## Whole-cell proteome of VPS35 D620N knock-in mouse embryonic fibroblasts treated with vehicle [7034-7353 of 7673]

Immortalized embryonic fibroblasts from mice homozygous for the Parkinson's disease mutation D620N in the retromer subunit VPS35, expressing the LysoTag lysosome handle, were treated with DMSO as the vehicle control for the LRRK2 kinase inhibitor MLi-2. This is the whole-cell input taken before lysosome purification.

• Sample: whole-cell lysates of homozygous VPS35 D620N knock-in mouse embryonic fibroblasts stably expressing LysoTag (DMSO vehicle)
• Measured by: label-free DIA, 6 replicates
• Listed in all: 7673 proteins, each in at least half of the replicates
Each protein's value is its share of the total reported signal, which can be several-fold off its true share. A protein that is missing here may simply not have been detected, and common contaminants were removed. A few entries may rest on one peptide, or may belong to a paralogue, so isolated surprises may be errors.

SNARE-associated protein Snapin (Snapin) [Q9Z266]: 3.7 ppm; Mitochondrial coenzyme A transporter SLC25A42 (Slc25a42) [Q8R0Y8]: 3.6 ppm; Phospholipase D1 (Pld1) [Q9Z280]: 3.6 ppm; Transmembrane protein 134 (Tmem134) [Q8R0J4]: 3.6 ppm; Centriole, cilia and spindle-associated protein (Ccsap) [Q8QZT2]: 3.6 ppm; Dual specificity protein phosphatase 22 (Dusp22) [Q99N11]: 3.6 ppm; Complex III assembly factor LYRM7 (Lyrm7) [Q9DA03]: 3.6 ppm; EEF1A lysine methyltransferase 2 (Eef1akmt2) [Q9D853]: 3.6 ppm; Cytochrome c oxidase assembly protein COX18, mitochondrial (Cox18) [Q8VC74]: 3.6 ppm; Myoneurin (Mynn) [Q99MD8]: 3.6 ppm; Interleukin-1 receptor type 1 (Il1r1) [P13504]: 3.6 ppm; Ras association domain-containing protein 7 (Rassf7) [Q9DD19]: 3.6 ppm; Fermitin family homolog 3 (Fermt3) [Q8K1B8]: 3.6 ppm; Plastin-2 (Lcp1) [Q61233]: 3.6 ppm, detected in 5 of 6; Tudor domain-containing protein 7 (Tdrd7) [Q8K1H1]: 3.6 ppm; Genetic suppressor element 1 (Gse1) [Q3U3C9]: 3.6 ppm; Vacuolar protein sorting-associated protein 33B (Vps33b) [P59016]: 3.6 ppm; Regulator of microtubule dynamics protein 2 (Rmdn2) [Q8BSE0]: 3.5 ppm; Tumor necrosis factor receptor superfamily member 12A (Tnfrsf12a) [Q9CR75]: 3.5 ppm.
Ubiquitin-conjugating enzyme E2 G1 (Ube2g1) [P62254]: 3.5 ppm; Probable fibrosin-1 (Fbrs) [Q8R089]: 3.5 ppm; Fanconi anemia group B protein homolog (Fancb) [Q5XJY6]: 3.5 ppm; Caspase-9 (Casp9) [Q8C3Q9]: 3.5 ppm; CXADR-like membrane protein (Clmp) [Q8R373]: 3.5 ppm; Protein lin-37 homolog (Lin37) [Q9D8N6]: 3.5 ppm; Zinc finger E-box-binding homeobox 2 (Zeb2) [Q9R0G7]: 3.5 ppm; 5'-AMP-activated protein kinase subunit beta-2 (Prkab2) [Q6PAM0]: 3.5 ppm; ADP-ribosylation factor 2 (Arf2) [Q8BSL7]: 3.5 ppm; Lysine-rich coiled-coil protein 1 (Krcc1) [Q99JT5]: 3.5 ppm; ETS domain-containing protein Elk-3 (Elk3) [P41971]: 3.5 ppm; Hypoxia-inducible factor 1-alpha inhibitor (Hif1an) [Q8BLR9]: 3.5 ppm; Intraflagellar transport protein 172 homolog (Ift172) [Q6VH22]: 3.5 ppm; UDP-N-acetylglucosamine--dolichyl-phosphate N-acetylglucosaminephosphotransferase (Dpagt1) [P42867]: 3.5 ppm; B9 domain-containing protein 2 (B9d2) [Q3UK10]: 3.5 ppm, detected in 5 of 6; GA-binding protein subunit beta-1 (Gabpb1) [Q00420]: 3.5 ppm, detected in 5 of 6; Bridge-like lipid transfer protein family member 2 (Bltp2) [Q5SYL3]: 3.5 ppm; KICSTOR complex protein ITFG2 (Itfg2) [Q91WI7]: 3.5 ppm; Aldo-keto reductase family 1 member B7 (Akr1b7) [P21300]: 3.5 ppm, detected in 5 of 6.
Serine/threonine-protein kinase 4 (Stk4) [Q9JI11]: 3.5 ppm; Interferon-stimulated gene 20 kDa protein (Isg20) [Q9JL16]: 3.5 ppm; ORM1-like protein 3 (Ormdl3) [Q9CPZ6]: 3.5 ppm, detected in 5 of 6; Thrombospondin-4 (Thbs4) [Q9Z1T2]: 3.5 ppm; ERBB receptor feedback inhibitor 1 (Errfi1) [Q99JZ7]: 3.5 ppm; Raftlin-2 (Rftn2) [Q8CHX7]: 3.5 ppm; Tripartite motif-containing protein 2 (Trim2) [Q9ESN6]: 3.4 ppm; Protein Niban 1 (Niban1) [Q3UW53]: 3.4 ppm; E3 ubiquitin-protein ligase RNF19A (Rnf19a) [P50636]: 3.4 ppm; Transmembrane protein 98 (Tmem98) [Q91X86]: 3.4 ppm, detected in 4 of 6; Apolipoprotein B receptor (Apobr) [Q8VBT6]: 3.4 ppm; OTU domain-containing protein 5 (Otud5) [Q3U2S4]: 3.4 ppm; G1/S-specific cyclin-E2 (Ccne2) [Q9Z238]: 3.4 ppm; G-protein-signaling modulator 2 (Gpsm2) [Q8VDU0]: 3.4 ppm; E3 ubiquitin-protein ligase LRSAM1 (Lrsam1) [Q80ZI6]: 3.4 ppm; Excitatory amino acid transporter 3 (Slc1a1) [P51906]: 3.4 ppm; Platelet-activating factor acetylhydrolase 2, cytoplasmic (Pafah2) [Q8VDG7]: 3.4 ppm; AP-4 complex subunit beta-1 (Ap4b1) [Q9WV76]: 3.4 ppm; GATOR1 complex protein NPRL3 (Nprl3) [Q8VIJ8]: 3.4 ppm, detected in 4 of 6.
Adenomatous polyposis coli protein (Apc) [Q61315]: 3.4 ppm; T-lymphocyte activation antigen CD80 (Cd80) [Q00609]: 3.4 ppm; Adhesion G-protein coupled receptor G6 (Adgrg6) [Q6F3F9]: 3.4 ppm; N-acetylneuraminate (7)9-O-acetyltransferase (Casd1) [Q7TN73]: 3.4 ppm, detected in 5 of 6; Monoglyceride lipase (Mgll) [O35678]: 3.4 ppm; Autophagy-related protein 101 (Atg101) [Q9D8Z6]: 3.4 ppm; Calpain-15 (Capn15) [Q9JLG8]: 3.4 ppm; Circadian locomoter output cycles protein kaput (Clock) [O08785]: 3.4 ppm; UDP-GalNAc:beta-1,3-N-acetylgalactosaminyltransferase 2 (B3galnt2) [Q8BG28]: 3.4 ppm; Thrombospondin-2 (Thbs2) [Q03350]: 3.4 ppm; Zinc finger protein 654 (Znf654) [Q9DAU9]: 3.4 ppm, detected in 5 of 6; Cap-specific mRNA (nucleoside-2'-O-)-methyltransferase 2 (Cmtr2) [Q8BWQ4]: 3.4 ppm; F-box only protein 42 (Fbxo42) [Q6PDJ6]: 3.4 ppm; Structural maintenance of chromosomes protein 1B (Smc1b) [Q920F6]: 3.4 ppm, detected in 5 of 6; TBC1 domain family member 24 (Tbc1d24) [Q3UUG6]: 3.4 ppm; Nuclear factor 1 A-type (Nfia) [Q02780]: 3.4 ppm, detected in 5 of 6; Retinoic acid receptor alpha (Rara) [P11416]: 3.3 ppm; Formin-like protein 2 (Fmnl2) [A2APV2]: 3.3 ppm; Sestrin-2 (Sesn2) [P58043]: 3.3 ppm.
Kelch-like protein 11 (Klhl11) [Q8CE33]: 3.3 ppm; All-trans-retinol 13,14-reductase (Retsat) [Q64FW2]: 3.3 ppm; E3 ubiquitin-protein ligase RNF123 (Rnf123) [Q5XPI3]: 3.3 ppm; Transcription factor 4 (Tcf4) [Q60722]: 3.3 ppm; Homeobox protein Hox-D11 (Hoxd11) [P23813]: 3.3 ppm; Protein fem-1 homolog C (Fem1c) [Q8CEF1]: 3.3 ppm; A-kinase anchor protein 10, mitochondrial (Akap10) [O88845]: 3.3 ppm; Deubiquitinase MYSM1 (Mysm1) [Q69Z66]: 3.3 ppm; F-box/LRR-repeat protein 8 (Fbxl8) [Q8CIG9]: 3.3 ppm; TBC1 domain family member 25 (Tbc1d25) [A1A5B6]: 3.3 ppm, detected in 5 of 6; F-box only protein 50 (Nccrp1) [G3X9C2]: 3.3 ppm, detected in 5 of 6; Cobalamin trafficking protein CblD (Mmadhc) [Q99LS1]: 3.3 ppm; Transmembrane protein 164 (Tmem164) [Q6PHN7]: 3.3 ppm; Tomoregulin-1 (Tmeff1) [Q6PFE7]: 3.3 ppm; m7GpppN-mRNA hydrolase NUDT17 (Nudt17) [Q9CWD3]: 3.3 ppm, detected in 4 of 6; Neuronal vesicle trafficking-associated protein 1 (Nsg1) [Q62092]: 3.3 ppm, detected in 4 of 6; Rho GTPase-activating protein 42 (Arhgap42) [B2RQE8]: 3.3 ppm; Centrosome and spindle pole associated protein 1 (Cspp1) [B2RX88]: 3.3 ppm, detected in 5 of 6; Equilibrative nucleoside transporter 2 (Slc29a2) [Q61672]: 3.3 ppm.
Sprouty-related, EVH1 domain-containing protein 1 (Spred1) [Q924S8]: 3.3 ppm, detected in 5 of 6; Zinc finger protein 668 (Znf668) [Q8K2R5]: 3.3 ppm; LYR motif-containing protein 1 (Lyrm1) [Q9CQB7]: 3.3 ppm, detected in 5 of 6; Scavenger receptor class A member 3 (Scara3) [Q8C850]: 3.2 ppm; Ubiquitin carboxyl-terminal hydrolase 46 (Usp46) [P62069]: 3.2 ppm; Meckelin (Tmem67) [Q8BR76]: 3.2 ppm; Phosphatidate phosphatase LPIN3 (Lpin3) [Q99PI4]: 3.2 ppm; N-acetylgalactosamine kinase (Galk2) [Q68FH4]: 3.2 ppm; TSC22 domain family protein 4 (Tsc22d4) [Q9EQN3]: 3.2 ppm, detected in 5 of 6; ADP-ribosylation factor-like protein 2-binding protein (Arl2bp) [Q9D385]: 3.2 ppm; UPF0415 protein C7orf25 homolog (Q91WD4): 3.2 ppm; Protein SLX4IP (Slx4ip) [Q9D7Y9]: 3.2 ppm; AP-5 complex subunit zeta-1 (Ap5z1) [Q3U829]: 3.2 ppm; Rhomboid domain-containing protein 2 (Rhbdd2) [Q8VEK2]: 3.2 ppm; Small EDRK-rich factor 2 (Serf2) [P84102]: 3.2 ppm, detected in 5 of 6; Fanconi-associated nuclease 1 (Fan1) [Q69ZT1]: 3.2 ppm; Iron-responsive element-binding protein 2 (Ireb2) [Q811J3]: 3.2 ppm; Regulator of G-protein signaling 3 (Rgs3) [Q9DC04]: 3.2 ppm, detected in 4 of 6; Testis-specific Y-encoded-like protein 2 (Tspyl2) [Q7TQI8]: 3.2 ppm.
tRNA N(3)-cytidine methyltransferase METTL6 (Mettl6) [Q8BVH9]: 3.2 ppm; Zinc fingers and homeoboxes protein 3 (Zhx3) [Q8C0Q2]: 3.2 ppm; Echinoderm microtubule-associated protein-like 2 (Eml2) [Q7TNG5]: 3.2 ppm, detected in 5 of 6; PWWP domain-containing protein 2A (Pwwp2a) [Q69Z61]: 3.2 ppm; TM2 domain-containing protein 1 (Tm2d1) [Q99MB3]: 3.2 ppm; EGF-containing fibulin-like extracellular matrix protein 1 (Efemp1) [Q8BPB5]: 3.2 ppm; Spindlin-4 (Spin4) [Q8K1L2]: 3.2 ppm; Transcription factor 7-like 1 (Tcf7l1) [Q9Z1J1]: 3.2 ppm; Palmitoyltransferase ZDHHC9 (Zdhhc9) [P59268]: 3.2 ppm; BLOC-2 complex member HPS6 (Hps6) [Q8BLY7]: 3.2 ppm; Outer kinetochore KNL1 complex subunit KNL1 (Knl1) [Q66JQ7]: 3.2 ppm; cGMP-specific 3',5'-cyclic phosphodiesterase (Pde5a) [Q8CG03]: 3.2 ppm; Mitogen-activated protein kinase 7 (Mapk7) [Q9WVS8]: 3.2 ppm; Sodium/bile acid cotransporter 7 (Slc10a7) [Q5PT53]: 3.1 ppm; Mitochondrial inner membrane protease subunit 1 (Immp1l) [Q9CQU8]: 3.1 ppm, detected in 4 of 6; Zinc finger protein 646 (Zfp646) [Q6NV66]: 3.1 ppm; E3 ubiquitin-protein ligase ZNRF1 (Znrf1) [Q91V17]: 3.1 ppm; tRNA-splicing endonuclease subunit Sen2 (Tsen2) [Q6P7W5]: 3.1 ppm; TATA box-binding protein-associated factor RNA polymerase I subunit A (Taf1a) [P97357]: 3.1 ppm.
Protein SLC31A2 (Slc31a2) [Q9CPU9]: 3.1 ppm, detected in 3 of 6; Trans-L-3-hydroxyproline dehydratase (L3hypdh) [Q9CXA2]: 3.1 ppm; DNA repair protein REV1 (Rev1) [Q920Q2]: 3.1 ppm; MICAL-like protein 1 (Micall1) [Q8BGT6]: 3.1 ppm; NAD(P) transhydrogenase, mitochondrial (Nnt) [Q61941]: 3.1 ppm, detected in 5 of 6; Zinc transporter ZIP1 (Slc39a1) [Q9QZ03]: 3.1 ppm, detected in 5 of 6; Proton-coupled amino acid transporter 1 (Slc36a1) [Q8K4D3]: 3.1 ppm; Spindle assembly abnormal protein 6 homolog (Sass6) [Q80UK7]: 3.1 ppm; Zinc finger protein GLIS3 (Glis3) [Q6XP49]: 3.1 ppm; WD repeat-containing protein 47 (Wdr47) [Q8CGF6]: 3.1 ppm; Phosphorylase b kinase regulatory subunit alpha, skeletal muscle isoform (Phka1) [P18826]: 3.1 ppm; Homeobox-containing protein 1 (Hmbox1) [Q8BJA3]: 3.1 ppm; E3 ubiquitin-protein ligase rififylin (Rffl) [Q6ZQM0]: 3.1 ppm; 2-oxoadipate dehydrogenase complex component E1 (Dhtkd1) [A2ATU0]: 3.1 ppm; Protein Spindly (Spdl1) [Q923A2]: 3.1 ppm; Band 4.1-like protein 4B (Epb41l4b) [Q9JMC8]: 3.1 ppm; Ketosamine-3-kinase (Fn3krp) [Q8K274]: 3 ppm; PR domain zinc finger protein 15 (Prdm15) [E9Q8T2]: 3 ppm; Rho guanine nucleotide exchange factor 10-like protein (Arhgef10l) [A2AWP8]: 3 ppm.
Vacuolar fusion protein MON1 homolog A (Mon1a) [Q6PDG8]: 3 ppm, detected in 5 of 6; Cyclin-dependent kinases regulatory subunit 2 (Cks2) [P56390]: 3 ppm; Inhibitor of growth protein 4 (Ing4) [Q8C0D7]: 3 ppm, detected in 5 of 6; Huntingtin-interacting protein K (Hypk) [Q9CR41]: 3 ppm, detected in 4 of 6; Armadillo repeat-containing protein 5 (Armc5) [Q5EBP3]: 3 ppm; P2R1A-PPP2R2A-interacting phosphatase regulator 1 (Pabir1) [Q9DB52]: 3 ppm, detected in 4 of 6; PH domain leucine-rich repeat-containing protein phosphatase 1 (Phlpp1) [Q8CHE4]: 3 ppm; tRNA-uridine aminocarboxypropyltransferase 1 (Dtwd1) [Q9D8U7]: 3 ppm, detected in 4 of 6; XK-related protein 5 (Xkr5) [Q5GH66]: 3 ppm; 2-phosphoxylose phosphatase 1 (Pxylp1) [Q8BHA9]: 3 ppm, detected in 5 of 6; Oxidized purine nucleoside triphosphate hydrolase (Nudt1) [P53368]: 3 ppm, detected in 5 of 6; Protein KHNYN (Khnyn) [Q80U38]: 3 ppm; Cysteine protease ATG4A (Atg4a) [Q8C9S8]: 3 ppm; E3 ubiquitin-protein ligase SIAH1A (Siah1a/Siah1b) [P61092]: 3 ppm; Protein FAM25A (Fam25a) [Q8CF02]: 3 ppm; Twist-related protein 2 (Twist2) [Q9D030]: 3 ppm, detected in 5 of 6; 1,4-alpha-glucan-branching enzyme (Gbe1) [Q9D6Y9]: 3 ppm; StAR-related lipid transfer protein 4 (Stard4) [Q99JV5]: 3 ppm; Zinc finger protein 318 (Znf318) [Q99PP2]: 3 ppm.
Gametogenetin-binding protein 2 (Ggnbp2) [Q5SV77]: 3 ppm; Leucine-rich repeat-containing protein 49 (Lrrc49) [Q91YK0]: 3 ppm; PHD finger protein 11 (Phf11) [A6H5X4]: 2.9 ppm; Tumor necrosis factor receptor superfamily member 23 (Tnfrsf23) [Q9ER63]: 2.9 ppm, detected in 4 of 6; Ataxin-7-like protein 3 (Atxn7l3) [A2AWT3]: 2.9 ppm; RAB6A-GEF complex partner protein 2 (Rgp1) [Q8BHT7]: 2.9 ppm; Regulatory factor X-associated protein (Rfxap) [Q8VCG9]: 2.9 ppm; Serine incorporator 5 (Serinc5) [Q8BHJ6]: 2.9 ppm; Ubiquitin-protein ligase E3B (Ube3b) [Q9ES34]: 2.9 ppm; Cingulin-like protein 1 (Cgnl1) [Q6AW69]: 2.9 ppm; Telomerase protein component 1 (Tep1) [P97499]: 2.9 ppm; Enoyl-CoA hydratase domain-containing protein 3, mitochondrial (Echdc3) [Q9D7J9]: 2.9 ppm; F-box/LRR-repeat protein 15 (Fbxl15) [Q91W61]: 2.9 ppm; Serine/threonine-protein kinase tousled-like 1 (Tlk1) [Q8C0V0]: 2.9 ppm; StAR-related lipid transfer protein 5 (Stard5) [Q9EPQ7]: 2.9 ppm; DNA helicase MCM9 (Mcm9) [Q2KHI9]: 2.9 ppm; Actin-related protein 3B (Actr3b) [Q641P0]: 2.9 ppm, detected in 3 of 6; Cell cycle checkpoint protein RAD17 (Rad17) [Q6NXW6]: 2.9 ppm; Coronin-2B (Coro2b) [Q8BH44]: 2.9 ppm.
Glutathione S-transferase C-terminal domain-containing protein (Gstcd) [Q5RL51]: 2.9 ppm; Interleukin-1 receptor-associated kinase 4 (Irak4) [Q8R4K2]: 2.9 ppm; MLX-interacting protein (Mlxip) [Q2VPU4]: 2.9 ppm; Cytoplasmic dynein 2 light intermediate chain 1 (Dync2li1) [Q8K0T2]: 2.9 ppm; Palmitoyltransferase ZDHHC14 (Zdhhc14) [Q8BQQ1]: 2.9 ppm, detected in 3 of 6; Sulfate transporter (Slc26a2) [Q62273]: 2.9 ppm; Extracellular superoxide dismutase [Cu-Zn] (Sod3) [O09164]: 2.9 ppm; Potassium-transporting ATPase alpha chain 2 (Atp12a) [Q9Z1W8]: 2.8 ppm; KICSTOR subunit 2 (Kics2) [Q6P1I3]: 2.8 ppm, detected in 4 of 6; Histone H1.3 (H1-3) [P43277]: 2.8 ppm; BTB/POZ domain-containing protein KCTD20 (Kctd20) [Q8CDD8]: 2.8 ppm; Mastermind-like protein 1 (Maml1) [Q6T264]: 2.8 ppm; Protein spire homolog 1 (Spire1) [Q52KF3]: 2.8 ppm; Protein C-mannosyl-transferase DPY19L3 (Dpy19l3) [Q71B07]: 2.8 ppm; Protein MIS12 homolog (Mis12) [Q9CY25]: 2.8 ppm; Protein eva-1 homolog B (Eva1b) [Q8K2Y3]: 2.8 ppm; Protein ILRUN (Ilrun) [Q3TT38]: 2.8 ppm; Protein RUFY3 (Rufy3) [Q9D394]: 2.8 ppm; Tyrosine-protein phosphatase non-receptor type 13 (Ptpn13) [Q64512]: 2.8 ppm.
Mitochondrial import inner membrane translocase subunit Tim8 B (Timm8b) [P62077]: 2.8 ppm, detected in 5 of 6; Pyridine nucleotide-disulfide oxidoreductase domain-containing protein 1 (Pyroxd1) [Q3TMV7]: 2.8 ppm; Monocarboxylate transporter 4 (Slc16a3) [P57787]: 2.8 ppm; Hepatocyte growth factor receptor (Met) [P16056]: 2.8 ppm; Mitochondrial intermembrane space import and assembly protein 40 (Chchd4) [Q8VEA4]: 2.8 ppm; Signal transducer and activator of transcription 5A (Stat5a) [P42230]: 2.8 ppm; Zinc finger protein 532 (Znf532) [Q6NXK2]: 2.8 ppm; MAP kinase-interacting serine/threonine-protein kinase 1 (Mknk1) [O08605]: 2.8 ppm; Serine/threonine-protein kinase SIK2 (Sik2) [Q8CFH6]: 2.8 ppm; Low-density lipoprotein receptor-related protein 12 (Lrp12) [Q8BUJ9]: 2.8 ppm, detected in 5 of 6; CMP-N-acetylneuraminate-beta-1,4-galactoside alpha-2,3-sialyltransferase (St3gal3) [P97325]: 2.8 ppm; Gap junction gamma-1 protein (Gjc1) [P28229]: 2.7 ppm; G protein-coupled receptor kinase 5 (Grk5) [Q8VEB1]: 2.7 ppm; Spermatogenesis-associated protein 2 (Spata2) [Q8K004]: 2.7 ppm; Zinc finger protein with KRAB and SCAN domains 1 (Zkscan1) [Q8BGS3]: 2.7 ppm; Phosphatidylinositol 3-kinase regulatory subunit beta (Pik3r2) [O08908]: 2.7 ppm; Fc receptor-like protein 6 (Fcrl6) [A1YIY0]: 2.7 ppm, detected in 4 of 6; TNF receptor-associated factor 4 (Traf4) [Q61382]: 2.7 ppm; Transmembrane protein 47 (Tmem47) [Q9JJG6]: 2.7 ppm, detected in 3 of 6.
BCL-6 corepressor-like protein 1 (Bcorl1) [A2AQH4]: 2.7 ppm; Heparan-sulfate 6-O-sulfotransferase 1 (Hs6st1) [Q9QYK5]: 2.7 ppm, detected in 4 of 6; Lysine-specific demethylase 3A (Kdm3a) [Q6PCM1]: 2.7 ppm; Phosphatidylinositol N-acetylglucosaminyltransferase subunit A (Piga) [Q64323]: 2.7 ppm; Ribosomal protein S6 kinase delta-1 (Rps6kc1) [Q8BLK9]: 2.7 ppm; Sterol regulatory element-binding protein 1 (Srebf1) [Q9WTN3]: 2.6 ppm; Dickkopf-related protein 2 (Dkk2) [Q9QYZ8]: 2.6 ppm; Phosphatidylinositol 4,5-bisphosphate 3-kinase catalytic subunit alpha isoform (Pik3ca) [P42337]: 2.6 ppm; Rho GTPase-activating protein 32 (Arhgap32) [Q811P8]: 2.6 ppm; GON-4-like protein (Gon4l) [Q9DB00]: 2.6 ppm; Transcription initiation factor TFIID subunit 11 (Taf11) [Q99JX1]: 2.6 ppm; Mediator of RNA polymerase II transcription subunit 7 (Med7) [Q9CZB6]: 2.6 ppm; Zinc finger protein 414 (Znf414) [Q9DCK4]: 2.6 ppm; Kelch-like protein 25 (Klhl25) [Q8R2P1]: 2.6 ppm; Protein FAM118B (Fam118b) [Q8C569]: 2.6 ppm; tRNA-dihydrouridine(20) synthase [NAD(P)+]-like (Dus2) [Q9D7B1]: 2.6 ppm; Cytokine receptor-like factor 2 (Crlf2) [Q8CII9]: 2.6 ppm; Ephrin-A1 (Efna1) [P52793]: 2.6 ppm; NADH dehydrogenase [ubiquinone] 1 alpha subcomplex subunit 3 (Ndufa3) [Q9CQ91]: 2.6 ppm.
Kelch-like protein 20 (Klhl20) [Q8VCK5]: 2.6 ppm; Protein arginine N-methyltransferase 9 (Prmt9) [Q3U3W5]: 2.6 ppm; Kinesin-like protein KIF7 (Kif7) [B7ZNG0]: 2.6 ppm; POC1 centriolar protein homolog B (Poc1b) [Q8BHD1]: 2.5 ppm; Tropomodulin-2 (Tmod2) [Q9JKK7]: 2.5 ppm; AP-4 complex subunit sigma-1 (Ap4s1) [Q9WVL1]: 2.5 ppm; Probable ATP-dependent RNA helicase DDX59 (Ddx59) [Q9DBN9]: 2.5 ppm; Methylenetetrahydrofolate reductase (NADPH) (Mthfr) [Q9WU20]: 2.5 ppm; Solute carrier family 25 member 35 (Slc25a35) [Q5SWT3]: 2.5 ppm; DNA mismatch repair protein Msh3 (Msh3) [P13705]: 2.5 ppm; Ribosomal protein S6 kinase alpha-1 (Rps6ka1) [P18653]: 2.5 ppm; Cytosolic iron-sulfur assembly component 3 (Ciao3) [Q7TMW6]: 2.5 ppm; Calpain-7 (Capn7) [Q9R1S8]: 2.5 ppm; Chromosome transmission fidelity protein 8 homolog (Chtf8) [P0CG15]: 2.5 ppm; DNA-directed RNA polymerase III subunit RPC8 (Polr3h) [Q9D2C6]: 2.5 ppm; ADP-ribosylation factor-like protein 4C (Arl4c) [P61208]: 2.5 ppm; Phosphatidylinositol-3,5-bisphosphate 3-phosphatase MTMR14 (Mtmr14) [Q8VEL2]: 2.5 ppm; Zinc finger protein 513 (Znf513) [Q6PD29]: 2.5 ppm; MIT domain-containing protein 1 (Mitd1) [Q8VDV8]: 2.5 ppm, detected in 3 of 6.
Choline dehydrogenase, mitochondrial (Chdh) [Q8BJ64]: 2.5 ppm, detected in 5 of 6; Protein smoothened (Smo) [P56726]: 2.5 ppm; Regulator of G-protein signaling 12 (Rgs12) [Q8CGE9]: 2.5 ppm; CCAAT/enhancer-binding protein gamma (Cebpg) [P53568]: 2.5 ppm; Low density lipoprotein receptor adapter protein 1 (Ldlrap1) [Q8C142]: 2.5 ppm; Estradiol 17 beta-dehydrogenase 5 (Akr1c6) [P70694]: 2.5 ppm; ER lumen protein-retaining receptor 2 (Kdelr2) [Q9CQM2]: 2.5 ppm; Plexin-A2 (Plxna2) [P70207]: 2.5 ppm; BLOC-1-related complex subunit 7 (Borcs7) [Q9CRC6]: 2.5 ppm, detected in 3 of 6; RING finger protein 24 (Rnf24) [Q8BGI1]: 2.5 ppm, detected in 4 of 6; A disintegrin and metalloproteinase with thrombospondin motifs 4 (Adamts4) [Q8BNJ2]: 2.5 ppm; Homeobox protein Nkx-3.2 (Nkx3-2) [P97503]: 2.5 ppm; Polyphosphoinositide phosphatase (Fig4) [Q91WF7]: 2.5 ppm; Krueppel-like factor 8 (Klf8) [Q8BLM0]: 2.5 ppm; MAGUK p55 subfamily member 2 (Mpp2) [Q9WV34]: 2.5 ppm; FAD-dependent oxidoreductase domain-containing protein 2 (Foxred2) [Q3USW5]: 2.5 ppm; DDB1- and CUL4-associated factor 15 (Dcaf15) [Q6PFH3]: 2.5 ppm, detected in 4 of 6; Protein FAM210B, mitochondrial (Fam210b) [Q9D8B6]: 2.5 ppm; UBX domain-containing protein 8 (Ubxn8) [Q9QZ49]: 2.5 ppm.
Non-receptor tyrosine-protein kinase TYK2 (Tyk2) [Q9R117]: 2.5 ppm, detected in 5 of 6; Leucine-rich repeat-containing protein 14 (Lrrc14) [Q8VC16]: 2.5 ppm; T-cell activation inhibitor, mitochondrial (TCAIM) [Q66JZ4]: 2.5 ppm; Zinc finger and BTB domain-containing protein 45 (Zbtb45) [Q52KG4]: 2.5 ppm; Putative RNA polymerase II subunit B1 CTD phosphatase Rpap2 (Rpap2) [Q8VC34]: 2.5 ppm; Tetratricopeptide repeat protein 33 (Ttc33) [Q9D6K7]: 2.5 ppm; U7 snRNA-associated Sm-like protein LSm10 (Lsm10) [Q8QZX5]: 2.4 ppm, detected in 5 of 6; Thrombospondin type-1 domain-containing protein 7A (Thsd7a) [Q69ZU6]: 2.4 ppm; Fibroblast growth factor 7 (Fgf7) [P36363]: 2.4 ppm, detected in 3 of 6; Anthrax toxin receptor 1 (Antxr1) [Q9CZ52]: 2.4 ppm; Stannin (Snn) [P61807]: 2.4 ppm; ATP-binding cassette sub-family A member 2 (Abca2) [P41234]: 2.4 ppm; Guanine nucleotide exchange factor subunit RIC1 (Ric1) [Q69ZJ7]: 2.4 ppm; Hamartin (Tsc1) [Q9EP53]: 2.4 ppm; Leucine-rich repeat-containing G-protein coupled receptor 4 (Lgr4) [A2ARI4]: 2.4 ppm, detected in 3 of 6; Centrosomal protein of 83 kDa (Cep83) [Q9D5R3]: 2.4 ppm, detected in 4 of 6; E3 ubiquitin ligase TRAF3IP2 (Traf3ip2) [Q8N7N6]: 2.4 ppm; tRNA N(3)-cytidine methyltransferase METTL8, mitochondrial (Mettl8) [A2AUU0]: 2.4 ppm; Cystinosin (Ctns) [P57757]: 2.4 ppm, detected in 5 of 6.
Bifunctional heparan sulfate N-deacetylase/N-sulfotransferase 2 (Ndst2) [P52850]: 2.4 ppm; Tyrosine-protein kinase JAK2 (Jak2) [Q62120]: 2.4 ppm, detected in 3 of 6; Fizzy-related protein homolog (Fzr1) [Q9R1K5]: 2.4 ppm; Cytochrome c oxidase assembly factor 5 (Coa5) [Q99M07]: 2.4 ppm; Dual specificity mitogen-activated protein kinase kinase 5 (Map2k5) [Q9WVS7]: 2.4 ppm; DNA-directed RNA polymerase III subunit RPC9 (Crcp) [O35427]: 2.4 ppm, detected in 4 of 6; Leptin receptor overlapping transcript-like 1 (Leprotl1) [Q9CQ74]: 2.4 ppm; Proto-oncogene c-Rel (Rel) [P15307]: 2.4 ppm; Peroxisomal membrane protein 11C (Pex11g) [Q6P6M5]: 2.4 ppm; Myosin-4 (Myh4) [Q5SX39]: 2.4 ppm, detected in 4 of 6; Transcription factor IIIA (Gtf3a) [Q8VHT7]: 2.4 ppm; Equilibrative nucleobase transporter 1 (Slc43a3) [A2AVZ9]: 2.4 ppm, detected in 3 of 6; Major facilitator superfamily domain-containing protein 9 (Mfsd9) [Q8C0T7]: 2.4 ppm; Palmitoyltransferase ZDHHC12 (Zdhhc12) [Q8VC90]: 2.4 ppm, detected in 4 of 6; RCC1 and BTB domain-containing protein 1 (Rcbtb1) [Q6NXM2]: 2.4 ppm; Transcription termination factor 1a, mitochondrial (Mterf1a) [Q8CHZ9]: 2.3 ppm, detected in 4 of 6.